Equus caballus Thyroid hormone receptor associated protein 3 (THRAP3)

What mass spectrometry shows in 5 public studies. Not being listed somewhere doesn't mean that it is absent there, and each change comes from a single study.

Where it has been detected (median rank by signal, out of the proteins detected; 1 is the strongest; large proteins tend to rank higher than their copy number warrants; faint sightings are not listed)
• superficial digital flexor tendon — no. 1100 of 4600 (1 study)
• myofibroblasts — no. 1000 of 3200 (1 study)
• common digital extensor tendon — no. 1300 of 3800 (1 study)
• endometrium — no. 920 of 2000 (1 study)
• deep digital flexor tendon — no. 1300 of 3900 (1 study)
• articular cartilage — no. 1400 of 3000 (1 study)
• right ventricle — no. 2100 of 4600 (1 study)
• left atrium — no. 2200 of 4500 (1 study)
• right atrium — no. 2300 of 4800 (1 study)
• left ventricle — no. 2400 of 4500 (1 study)